**CG6950-RC (CG6950, isoform A), Drosophila melanogaster**

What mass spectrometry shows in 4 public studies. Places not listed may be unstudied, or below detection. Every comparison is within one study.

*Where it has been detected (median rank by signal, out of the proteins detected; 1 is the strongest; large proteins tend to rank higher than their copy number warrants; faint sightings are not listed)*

midgut: #810 of 1900 (2 studies, 790 to 830)
head: #1500 of 5300 (1 study)
S2R+ cells: #2000 of 4200 (1 study)